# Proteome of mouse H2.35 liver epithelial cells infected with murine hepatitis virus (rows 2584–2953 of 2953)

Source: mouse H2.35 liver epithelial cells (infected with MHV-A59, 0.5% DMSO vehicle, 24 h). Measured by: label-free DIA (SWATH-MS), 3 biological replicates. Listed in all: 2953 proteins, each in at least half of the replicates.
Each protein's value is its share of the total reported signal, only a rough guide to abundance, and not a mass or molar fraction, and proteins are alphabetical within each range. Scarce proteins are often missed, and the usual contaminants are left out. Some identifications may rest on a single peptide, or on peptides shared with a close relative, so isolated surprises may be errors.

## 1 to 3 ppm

| gene | name |
| --- | --- |
| Abcd1 | ATP-binding cassette sub-family D member 1 |
| Abitram | Protein Abitram |
| Acox2 | Peroxisomal acyl-coenzyme A oxidase 2 |
| Acsl3 | Fatty acid CoA ligase Acsl3 |
| Adat3 | Probable inactive tRNA-specific adenosine deaminase-like protein 3 |
| Adck1 | AarF domain-containing protein kinase 1 |
| Alg1 | Chitobiosyldiphosphodolichol beta-mannosyltransferase |
| Alg10b | Dol-P-Glc:Glc(2)Man(9)GlcNAc(2)-PP-Dol alpha-1,2-glucosyltransferase |
| Ankmy2 | Ankyrin repeat and MYND domain-containing protein 2 |
| Ankrd40 | Ankyrin repeat domain-containing protein 40 |
| Ankrd49 | Ankyrin repeat domain-containing protein 49 |
| Aplf | Aprataxin and PNK-like factor |
| Arln | Sarcoplasmic/endoplasmic reticulum calcium ATPase regulator ARLN |
| Arvcf | Splicing regulator ARVCF |
| Asb6 | Ankyrin repeat and SOCS box protein 6 |
| Atg16l1 | Autophagy-related protein 16-1 |
| Atl2 | Atlastin-2 |
| Atp5pf | ATP synthase peripheral stalk subunit F6, mitochondrial |
| Atp6ap1 | V-type proton ATPase subunit S1 |
| Atp6v1f | V-type proton ATPase subunit F |
| Aurkb | Aurora kinase B |
| Bcr | Breakpoint cluster region protein |
| Brap | BRCA1-associated protein |
| Brd1 | Bromodomain-containing protein 1 |
| Cab39l | Calcium-binding protein 39-like |
| Caskin2 | Caskin-2 |
| Ccdc137 | Coiled-coil domain-containing protein 137 |
| Ccdc51 | Mitochondrial potassium channel |
| Ccz1 | Vacuolar fusion protein CCZ1 homolog |
| Cd14 | Monocyte differentiation antigen CD14 |
| Cdc42ep1 | Cdc42 effector protein 1 |
| Cdk13 | Cyclin-dependent kinase 13 |
| Cdk18 | Cyclin-dependent kinase 18 |
| Cdkal1 | Threonylcarbamoyladenosine tRNA methylthiotransferase |
| Cdkn1b | Cyclin-dependent kinase inhibitor 1B |
| Cdkn2a | Cyclin-dependent kinase inhibitor 2A |
| Cdkn2aipnl | CDKN2AIP N-terminal-like protein |
| Cdt1 | DNA replication factor Cdt1 |
| Cdyl | Chromodomain Y-like protein |
| Chd8 | Chromodomain-helicase-DNA-binding protein 8 |
| Chmp6 | Charged multivesicular body protein 6 |
| Ciao2a | Cytosolic iron-sulfur assembly component 2A |
| Clasrp | CLK4-associating serine/arginine rich protein |
| Clcn5 | H(+)/Cl(-) exchange transporter 5 |
| Cmtr1 | Cap-specific mRNA (nucleoside-2'-O-)-methyltransferase 1 |
| Cnnm3 | Metal transporter CNNM3 |
| Cnot8 | CCR4-NOT transcription complex subunit 8 |
| Col4a2 | Collagen alpha-2(IV) chain |
| Col6a1 | Collagen alpha-1(VI) chain |
| Commd8 | COMM domain-containing protein 8 |
| Cpt1a | Carnitine O-palmitoyltransferase 1, liver isoform |
| Csnk1d | Casein kinase I isoform delta |
| Dbr1 | Lariat debranching enzyme |
| Dcaf5 | DDB1- and CUL4-associated factor 5 |
| Ddx49 | Probable ATP-dependent RNA helicase DDX49 |
| Denr | Density-regulated protein |
| Derpc | Decreased expression in renal and prostate cancer protein |
| Dgcr8 | Microprocessor complex subunit DGCR8 |
| Dhrsx | Polyprenol dehydrogenase |
| Dmac2l | ATP synthase subunit s, mitochondrial |
| Dph1 | 2-(3-amino-3-carboxypropyl)histidine synthase subunit 1 |
| Dph2 | 2-(3-amino-3-carboxypropyl)histidine synthase subunit 2 |
| Dpy30 | Protein dpy-30 homolog |
| Drosha | Ribonuclease 3 |
| Dtl | Denticleless protein homolog |
| Dtx3l | E3 ubiquitin-protein ligase DTX3L |
| Ears2 | Nondiscriminating glutamyl-tRNA synthetase EARS2, mitochondrial |
| Ebag9 | Receptor-binding cancer antigen expressed on SiSo cells |
| Ehd3 | EH domain-containing protein 3 |
| Eif1ad | Probable RNA-binding protein EIF1AD |
| Eif4ebp2 | Eukaryotic translation initiation factor 4E-binding protein 2 |
| Ep400 | E1A-binding protein p400 |
| Erbin | Erbin |
| Ercc3 | General transcription and DNA repair factor IIH helicase/translocase subunit XPB |
| Eri3 | ERI1 exoribonuclease 3 |
| Espl1 | Separin |
| Exog | Nuclease EXOG, mitochondrial |
| Fam241a | Uncharacterized protein FAM241A |
| Fbxo38 | F-box only protein 38 |
| Fignl1 | Fidgetin-like protein 1 |
| Fiz1 | Flt3-interacting zinc finger protein 1 |
| Foxred1 | FAD-dependent oxidoreductase domain-containing protein 1 |
| Frmd8 | FERM domain-containing protein 8 |
| Fryl | FRY-like transcription coactivator |
| Fuca1 | Tissue alpha-L-fucosidase |
| Gabpb2 | GA-binding protein subunit beta-2 |
| Galnt1 | Polypeptide N-acetylgalactosaminyltransferase 1 |
| Gch1 | GTP cyclohydrolase 1 |
| Ghitm | Growth hormone-inducible transmembrane protein |
| Gkap1 | G kinase-anchoring protein 1 |
| Glce | D-glucuronyl C5-epimerase |
| Glt8d1 | Glycosyltransferase 8 domain-containing protein 1 |
| Gmeb2 | Glucocorticoid modulatory element-binding protein 2 |
| Gnpda1 | Glucosamine-6-phosphate deaminase 1 |
| Golga7 | Golgin subfamily A member 7 |
| Gpalpp1 | GPALPP motifs-containing protein 1 |
| Gpat4 | Glycerol-3-phosphate acyltransferase 4 |
| Gpn1 | GPN-loop GTPase 1 |
| Gps2 | G protein pathway suppressor 2 |
| Hars2 | Histidine--tRNA ligase, mitochondrial |
| Haus4 | HAUS augmin-like complex subunit 4 |
| Haus8 | HAUS augmin-like complex subunit 8 |
| Hectd4 | HECT domain E3 ubiquitin protein ligase 4 |
| Hemk2 | Methyltransferase HEMK2 |
| Hmg20a | High mobility group protein 20A |
| Hmmr | Hyaluronan mediated motility receptor |
| Homer3 | Homer protein homolog 3 |
| Hpdl | 4-hydroxyphenylpyruvate dioxygenase-like protein |
| Hsd17b11 | Estradiol 17-beta-dehydrogenase 11 |
| Hsd17b7 | 3-keto-steroid reductase/17-beta-hydroxysteroid dehydrogenase 7 |
| Hyi | Putative hydroxypyruvate isomerase |
| Inpp5b | Type II inositol 1,4,5-trisphosphate 5-phosphatase |
| Ireb2 | Iron-responsive element-binding protein 2 |
| Irs2 | Insulin receptor substrate 2 |
| Kdm3b | Lysine-specific demethylase 3B |
| Kiaa2013 | Uncharacterized protein KIAA2013 |
| Kif22 | Kinesin-like protein KIF22 |
| Klhl22 | Kelch-like protein 22 |
| Lamc1 | Laminin subunit gamma-1 |
| Lars2 | Probable leucine--tRNA ligase, mitochondrial |
| Lgals2 | Galectin-2 |
| Limd1 | LIM domain-containing protein 1 |
| Lrrc41 | Leucine-rich repeat-containing protein 41 |
| Lrrc8a | Volume-regulated anion channel subunit LRRC8A |
| Mad2l1bp | MAD2L1-binding protein |
| Map2k7 | Dual specificity mitogen-activated protein kinase kinase 7 |
| Mcm10 | Protein MCM10 homolog |
| Mcub | Calcium uniporter regulatory subunit MCUb, mitochondrial |
| Mcur1 | Mitochondrial calcium uniporter regulator 1 |
| Med1 | Mediator of RNA polymerase II transcription subunit 1 |
| Mgat1 | Alpha-1,3-mannosyl-glycoprotein 2-beta-N-acetylglucosaminyltransferase |
| Mgat2 | Alpha-1,6-mannosyl-glycoprotein 2-beta-N-acetylglucosaminyltransferase |
| Micall1 | MICAL-like protein 1 |
| Miga2 | Mitoguardin 2 |
| Mllt1 | Btk-PH-domain binding protein |
| Mphosph6 | M-phase phosphoprotein 6 |
| Mrpl30 | Large ribosomal subunit protein uL30m |
| Mrpl52 | Large ribosomal subunit protein mL52 |
| Mtif3 | Translation initiation factor IF-3, mitochondrial |
| Mtmr12 | Myotubularin-related protein 12 |
| Mtmr9 | Myotubularin-related protein 9 |
| Myd88 | Myeloid differentiation primary response protein MyD88 |
| Naa38 | N-alpha-acetyltransferase 38, NatC auxiliary subunit |
| Nab2 | NGFI-A-binding protein 2 |
| Nasp | Nuclear autoantigenic sperm protein |
| Nat2 | Arylamine N-acetyltransferase 2 |
| Ncapd2 | Condensin complex subunit 1 |
| Ncbp2 | Nuclear cap-binding protein subunit 2 |
| Ndufaf5 | Arginine-hydroxylase NDUFAF5, mitochondrial |
| Nedd1 | Protein NEDD1 |
| Nepro | Nucleolus and neural progenitor protein |
| Nfxl1 | Nuclear transcription factor, X-box-binding-like 1 |
| Nhsl3 | NHS-like protein 3 |
| Nipsnap3b | Protein NipSnap homolog 3B |
| Nol12 | Nucleolar protein 12 |
| Nol9 | Polynucleotide 5'-hydroxyl-kinase NOL9 |
| Notch1 | Neurogenic locus notch homolog protein 1 |
| Nr2f6 | Nuclear receptor subfamily 2 group F member 6 |
| Nradd | Death domain-containing membrane protein NRADD |
| Nsmce4a | Non-structural maintenance of chromosomes element 4 |
| Nsun5 | 28S rRNA (cytosine-C(5))-methyltransferase |
| Nudt4 | Diphosphoinositol polyphosphate phosphohydrolase 2 |
| Ocrl | Inositol polyphosphate 5-phosphatase OCRL |
| Orc2 | Origin recognition complex subunit 2 |
| Orc4 | Origin recognition complex subunit 4 |
| Pacs1 | Phosphofurin acidic cluster sorting protein 1 |
| Pak1 | Non-specific serine/threonine protein kinase |
| Park7 | Parkinson disease protein 7 homolog |
| Parp3 | Protein mono-ADP-ribosyltransferase PARP3 |
| Pcyox1l | Prenylcysteine oxidase 1-like |
| Pdzd11 | PDZ domain-containing protein 11 |
| Pex13 | Peroxisomal membrane protein PEX13 |
| Pex19 | Peroxisomal biogenesis factor 19 |
| Phactr4 | Phosphatase and actin regulator 4 |
| Pi4k2b | Phosphatidylinositol 4-kinase type 2-beta |
| Pik3r1 | Phosphatidylinositol 3-kinase regulatory subunit alpha |
| Pik3r2 | Phosphatidylinositol 3-kinase regulatory subunit beta |
| Plaur | Urokinase plasminogen activator surface receptor |
| Plcd3 | 1-phosphatidylinositol 4,5-bisphosphate phosphodiesterase delta-3 |
| Plin2 | Perilipin-2 |
| Plpp6 | Polyisoprenoid diphosphate/phosphate phosphohydrolase PLPP6 |
| Plxna1 | Plexin-A1 |
| Pml | Protein PML |
| Polr1a | DNA-directed RNA polymerase I subunit RPA1 |
| Polr3c | DNA-directed RNA polymerase III subunit RPC3 |
| Pop7 | Ribonuclease P protein subunit p20 |
| Ppih | Peptidyl-prolyl cis-trans isomerase |
| Ppm1b | Protein-serine/threonine phosphatase |
| Ppp2r5b | Serine/threonine-protein phosphatase 2A 56 kDa regulatory subunit beta isoform |
| Ppp3r1 | Calcineurin subunit B type 1 |
| Ppp4r3b | Serine/threonine-protein phosphatase 4 regulatory subunit 3B |
| Ppp5c | Serine/threonine-protein phosphatase 5 |
| Pptc7 | Protein phosphatase PTC7 homolog |
| Preb | Guanine nucleotide-exchange factor SEC12 |
| Prkd2 | Serine/threonine-protein kinase D2 |
| Ptdss1 | Phosphatidylserine synthase 1 |
| Ptpmt1 | Phosphatidylglycerophosphatase and protein-tyrosine phosphatase 1 |
| Rab11fip5 | Rab11 family-interacting protein 5 |
| Rabgap1l | Rab GTPase-activating protein 1-like |
| Rap2c | Ras-related protein Rap-2c |
| Raph1 | Ras association (RalGDS/AF-6) and pleckstrin homology domains 1 |
| Rasa1 | RAS p21 protein activator 1 |
| Rasa3 | Ras GTPase-activating protein 3 |
| Rbl1 | Retinoblastoma-like protein 1 |
| Rbm5 | RNA-binding protein 5 |
| Retreg3 | Reticulophagy regulator 3 |
| Rhbdd1 | Rhomboid-related protein 4 |
| Rint1 | RAD50-interacting protein 1 |
| Rnf214 | RING finger protein 214 |
| Scaf1 | Splicing factor, arginine/serine-rich 19 |
| Scaf4 | SR-related and CTD-associated factor 4 |
| Scrn3 | Secernin-3 |
| Sf3a2 | Splicing factor 3A subunit 2 |
| Sh2b1 | SH2B adapter protein 1 |
| Shoc2 | Leucine-rich repeat protein SHOC-2 |
| Shtn1 | Shootin-1 |
| Slc5a3 | Sodium/myo-inositol cotransporter |
| Smad4 | Mothers against decapentaplegic homolog 4 |
| Smg1 | Serine/threonine-protein kinase SMG1 |
| Smug1 | Single-strand selective monofunctional uracil DNA glycosylase |
| Spart | Spartin |
| Stat5b | Signal transducer and activator of transcription 5B |
| Ston1 | Stonin-1 |
| Syf2 | Pre-mRNA-splicing factor SYF2 |
| Taf10 | Transcription initiation factor TFIID subunit 10 |
| Tbc1d8b | TBC1 domain family member 8B |
| Tbce | Tubulin-specific chaperone E |
| Tbcel | Tubulin-specific chaperone cofactor E-like protein |
| Tcf20 | Transcription factor 20 |
| Tdp2 | Tyrosyl-DNA phosphodiesterase 2 |
| Ten1 | CST complex subunit TEN1 |
| Tep1 | Telomerase protein component 1 |
| Terf2ip | Telomeric repeat-binding factor 2-interacting protein 1 |
| Tmem201 | Transmembrane protein 201 |
| Tmf1 | TATA element modulatory factor |
| Tnfrsf10b | Tumor necrosis factor receptor superfamily member 10B |
| Topbp1 | DNA topoisomerase 2-binding protein 1 |
| Tpcn1 | Two pore calcium channel protein 1 |
| Tpm2 | Tropomyosin beta chain |
| Trappc2l | Trafficking protein particle complex subunit 2-like protein |
| Trmt5 | tRNA (guanine(37)-N(1))-methyltransferase |
| Tsc1 | Hamartin |
| Tsr3 | 18S rRNA aminocarboxypropyltransferase |
| Twf2 | Twinfilin-2 |
| Txndc15 | Thioredoxin domain-containing protein 15 |
| Ube2t | Ubiquitin-conjugating enzyme E2 T |
| Ubl7 | Ubiquitin-like protein 7 |
| Ufsp2 | Ufm1-specific protease 2 |
| Unc45a | Protein unc-45 homolog A |
| Uqcc3 | Ubiquinol-cytochrome-c reductase complex assembly factor 3 |
| Usp6nl | USP6 N-terminal-like protein |
| Uvrag | UV radiation resistance-associated protein |
| Vipas39 | Spermatogenesis-defective protein 39 homolog |
| Vma12 | Vacuolar ATPase assembly protein VMA12 |
| Vrk3 | Serine/threonine-protein kinase VRK3 |
| Wars2 | Tryptophan--tRNA ligase, mitochondrial |
| Wipf2 | WAS/WASL-interacting protein family member 2 |
| Xpo6 | Exportin-6 |
| Yrdc | Threonylcarbamoyl-AMP synthase |
| Zbtb20 | Zinc finger and BTB domain-containing protein 20 |
| Zmiz1 | Zinc finger MIZ domain-containing protein 1 |
| Zmym4 | Zinc finger MYM-type protein 4 |
| Znf148 | Zinc finger protein 148 |
| Znf687 | Zinc finger protein 687 |
| Zswim8 | Zinc finger SWIM domain-containing protein 8 |

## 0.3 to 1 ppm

| gene | protein |
| --- | --- |
| Aff4 | AF4/FMR2 family member 4 |
| Aldh1a7 | Aldehyde dehydrogenase, cytosolic 1 |
| Ap4m1 | AP-4 complex subunit mu-1 |
| Appl2 | DCC-interacting protein 13-beta |
| Arap1 | Arf-GAP with Rho-GAP domain, ANK repeat and PH domain-containing protein 1 |
| Arhgef5 | Rho guanine nucleotide exchange factor 5 |
| Atxn1l | Ataxin-1-like |
| Aurka | Aurora kinase A |
| B4galnt1 | Beta-1,4 N-acetylgalactosaminyltransferase 1 |
| Bcl9l | B-cell CLL/lymphoma 9-like protein |
| Bloc1s6 | Biogenesis of lysosome-related organelles complex 1 subunit 6 |
| Bltp3b | Bridge-like lipid transfer protein family member 3B |
| Brk1 | Protein BRICK1 |
| Camk1d | Calcium/calmodulin-dependent protein kinase type 1D |
| Cant1 | Soluble calcium-activated nucleotidase 1 |
| Cers5 | Ceramide synthase 5 |
| Chd2 | Chromodomain-helicase-DNA-binding protein 2 |
| Chmp4c | Charged multivesicular body protein 4c |
| Ciao3 | Cytosolic iron-sulfur assembly component 3 |
| Crtap | Cartilage-associated protein |
| Crtc1 | CREB-regulated transcription coactivator 1 |
| Dcaf1 | DDB1- and CUL4-associated factor 1 |
| Ddb2 | DNA damage-binding protein 2 |
| Ddx59 | Probable ATP-dependent RNA helicase DDX59 |
| Dpcd | Protein DPCD |
| Egln1 | Egl nine homolog 1 |
| Eif4ebp1 | Eukaryotic translation initiation factor 4E-binding protein 1 |
| Ell | RNA polymerase II elongation factor ELL |
| Eps15l1 | Epidermal growth factor receptor substrate 15-like 1 |
| Fam76a | Protein FAM76A |
| Fanci | Fanconi anemia group I protein homolog |
| Fbxl8 | F-box/LRR-repeat protein 8 |
| Flad1 | FAD synthase |
| Fyco1 | FYVE and coiled-coil domain-containing protein 1 |
| Gbp2 | Guanylate-binding protein 2 |
| Gcfc2 | Intron Large complex component GCFC2 |
| Gtf2h4 | General transcription factor IIH subunit 4 |
| Heatr5a | HEAT repeat-containing protein 5A |
| Hsdl2 | Hydroxysteroid dehydrogenase-like protein 2 |
| Incenp | Inner centromere protein |
| Ipo8 | Importin-8 |
| Ivns1abp | Influenza virus NS1A-binding protein homolog |
| Kbtbd2 | Kelch repeat and BTB domain-containing protein 2 |
| Kbtbd4 | Kelch repeat and BTB domain-containing protein 4 |
| Kif20a | Kinesin-like protein KIF20A |
| Lcmt2 | tRNA wybutosine-synthesizing protein 4 |
| Lnpk | Endoplasmic reticulum junction formation protein lunapark |
| Loxl2 | Lysyl oxidase homolog 2 |
| Lrrc8c | Volume-regulated anion channel subunit LRRC8C |
| Mid1ip1 | Mid1-interacting protein 1 |
| Mios | GATOR2 complex protein MIOS |
| Mlf2 | Myeloid leukemia factor 2 |
| Mlst8 | Target of rapamycin complex subunit LST8 |
| Mrfap1 | MORF4 family-associated protein 1 |
| Mrpl43 | 39S ribosomal protein L43, mitochondrial |
| Mtmr10 | Myotubularin-related protein 10 |
| Mtres1 | Mitochondrial transcription rescue factor 1 |
| Nck2 | Cytoplasmic protein NCK2 |
| Nhlrc3 | NHL repeat-containing protein 3 |
| Noa1 | Nitric oxide-associated protein 1 |
| Numbl | Numb-like protein |
| Pdp2 | [Pyruvate dehydrogenase [acetyl-transferring]]-phosphatase 2, mitochondrial |
| Pex6 | Peroxisomal ATPase PEX6 |
| Pgs1 | CDP-diacylglycerol--glycerol-3-phosphate 3-phosphatidyltransferase, mitochondrial |
| Polr1b | DNA-directed RNA polymerase I subunit RPA2 |
| Pop5 | Ribonuclease P/MRP protein subunit POP5 |
| Ppt1 | Palmitoyl-protein thioesterase 1 |
| Prmt7 | Protein arginine N-methyltransferase 7 |
| Prpf18 | Pre-mRNA-splicing factor 18 |
| Prr12 | Proline-rich protein 12 |
| Psmd10 | 26S proteasome non-ATPase regulatory subunit 10 |
| Ptpn9 | Tyrosine-protein phosphatase non-receptor type 9 |
| Rars2 | Probable arginine--tRNA ligase, mitochondrial |
| Rps6ka5 | Ribosomal protein S6 kinase alpha-5 |
| Rtf2 | Replication termination factor 2 |
| Rtkn | Rhotekin |
| Sema3c | Semaphorin-3C |
| Sestd1 | SEC14 domain and spectrin repeat-containing protein 1 |
| Slc25a30 | Kidney mitochondrial carrier protein 1 |
| Slu7 | Pre-mRNA-splicing factor SLU7 |
| Snip1 | Smad nuclear-interacting protein 1 |
| Son | Protein SON |
| Sqstm1 | Sequestosome-1 |
| Stat3 | Signal transducer and activator of transcription 3 |
| Tasor | Protein TASOR |
| Tbc1d9b | TBC1 domain family member 9B |
| Tbpl1 | TATA box-binding protein-like 1 |
| Tipin | TIMELESS-interacting protein |
| Tlk1 | Serine/threonine-protein kinase tousled-like 1 |
| Traf6 | TNF receptor-associated factor 6 |
| Txnip | Thioredoxin-interacting protein |
| Ubap1 | Ubiquitin-associated protein 1 |
| Ubr7 | Putative E3 ubiquitin-protein ligase UBR7 |
| Vps37a | Vacuolar protein sorting-associated protein 37A |
| Wwc2 | Protein WWC2 |
| Ypel5 | Protein yippee-like 5 |
| Znf516 | Zinc finger protein 516 |
| Znf787 | Zinc finger protein 787 |
| Zyg11b | Protein zyg-11 homolog B |

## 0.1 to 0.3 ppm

| symbol | protein |
| --- | --- |
| Cnot6 | CCR4-NOT transcription complex subunit 6 |
| Fads3 | Fatty acid desaturase 3 |
| Slc20a2 | Sodium-dependent phosphate transporter 2 |
| Spag5 | Sperm-associated antigen 5 |
| Ttf1 | Transcription termination factor 1 |

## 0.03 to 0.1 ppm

| gene | protein |
| --- | --- |
| Klhdc10 | Kelch domain-containing protein 10 |